== Mus musculus Cd302 (CD302 antigen) [Q9DCG2] ==

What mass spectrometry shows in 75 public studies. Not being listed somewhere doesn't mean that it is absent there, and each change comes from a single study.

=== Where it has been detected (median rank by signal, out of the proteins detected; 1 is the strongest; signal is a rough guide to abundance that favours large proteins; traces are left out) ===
• liver-recruited macrophages — rank 530 of 4600 (1 study)
• gonadal white adipose tissue — rank 520 of 1000 (1 study)
• peritoneal macrophages — rank 2400 of 6800 (1 study)
• urine — rank 1300 of 2000 (1 study)
• hepatocytes — rank 2500 of 6600 (3 studies, 2000 to 4900)
• lymph node fibroblastic reticular cells — rank 1600 of 2800 (1 study)
• bone marrow-derived dendritic cells — rank 2100 of 3200 (1 study)
• thoracic aorta — rank 3500 of 7900 (1 study)
• liver — rank 2800 of 5200 (46 studies, middle half 2000 to 3400)
• gonadal white adipocytes — rank 3500 of 7600 (1 study)
• jejunum — rank 3800 of 7600 (2 studies, 2900 to 4800)
• J774A.1 cells — rank 3400 of 5900 (1 study)
• splenic red pulp macrophages — rank 3600 of 6400 (1 study)
• brown adipose tissue — rank 4000 of 6600 (2 studies, 2600 to 5500)
• subcutaneous adipose tissue — rank 4700 of 8700 (1 study)
• liver sinusoidal endothelial cells — rank 4100 of 6500 (1 study)
• visceral adipose tissue — rank 4800 of 8700 (1 study)
• lung fibroblasts — rank 4600 of 7100 (1 study)
• IMG microglial cells — rank 5200 of 8300 (1 study)
• embryonic fibroblasts — rank 4700 of 6700 (3 studies, 1900 to 4800)

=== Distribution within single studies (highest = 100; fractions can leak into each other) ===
• liver 100, kidney 26, brain 18

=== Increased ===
• membrane fraction of bone marrow cells from INR leukemic mice co-cultured with bone marrow endothelial cells; Compound 27 Elovl1 inhibitor (7 days) vs vehicle: 6.7× (n=3)
• bone marrow-derived macrophages from mice; LPS (24 h) vs untreated, wild type: 11× (n=3)
• bone marrow-derived macrophages from mice; LPS (48 h) vs untreated, wild type: 15× (n=3)
• bone marrow-derived macrophages differentiated in vitro with M-CSF from C57BL/6J mice; LPS (10 ng/ml, 24 h) vs untreated: 1.9× (n=4)
• kidney of mice with hepatocyte-specific Uox deletion and control mice; liver-specific Uox knockout vs control: 1.6× (n=6)
• liver of C57BL/6N-background mice; Apc/Smad4 intestinal cancer cachexia vs wild-type littermates, females: 1.9× (n=2)
• liver of C57BL/6N-background mice; Apc/Smad4 intestinal cancer cachexia vs wild-type littermates, males: 1.8× (n=2)
• liver of BALB/c nude mice; SEKI melanoma xenograft cachexia vs tumour-free controls, females: 1.6× (n=2)
• liver of BALB/c nude mice; SEKI melanoma xenograft cachexia vs tumour-free controls, males: 1.8× (n=2)
• liver of mice; HPRT1 DsiRNA lipid nanoparticles vs no lipid nanoparticles, wild type: 3.2× (n=3)
• liver of mice; HPRT1 DsiRNA lipid nanoparticles vs no lipid nanoparticles, LDLR knockout: 2× (n=3)
• livers of adult female mice after 24 h fasting; hepatocyte Tsc1 knockout with RagA GTP vs wild type: 1.5× (n=4)
• peptidisc membrane protein library from liver of mice; high-fat diet with ethanol in drinking water vs untreated: 1.9× (n=3)
• cytoplasmic fraction of livers from 3-month-old C57BL/6 mice; p62 T352A knock-in vs p62 wild type, both with hepatocyte Atg7 knockout: 2.1×
• liver of adult male CD2F1 mice; C26 tumour-bearing cachexia vs PBS control, both vehicle-treated: 2.9× (n=4)
• macrophages differentiated in culture from mouse Hoxb8 progenitors with M-CSF; LPS (100 ng/ml, 24 h) vs untrained: 4.1× (n=4)
• macrophages differentiated in culture from mouse Hoxb8 progenitors with M-CSF; poly(I:C) (10 µg/ml, 24 h) vs untrained: 3.7× (n=4)
• back skin of adult mice; imiquimod with vehicle gel vs vehicle gel only: 1.7× (n=6)

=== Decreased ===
• adipocyte-derived extracellular vesicles from epididymal white adipose tissue of male C57BL/6J mice, isolated by ultracentrifugation; obese vs lean mice, ultracentrifugation-isolated AdEVs: 2.1× (n=4)
• membrane fraction of bone marrow cells from INR leukemic mice cultured ex vivo; methyl beta-cyclodextrin (24 h) vs vehicle: 1.8× (n=3)
• cytoplasmic fraction of livers from 3-month-old C57BL/6 mice; hepatocyte-specific Atg7 knockout vs control: 1.9×
• quiescent primary lung fibroblasts from mice, grown to confluence in culture; 450 mOsm/l medium vs 350 mOsm/l control, both at 37 °C: 1.5× (n=2)

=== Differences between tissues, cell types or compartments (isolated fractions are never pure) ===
• Mus musculus; liver vs brain: 5.4× higher (n=2)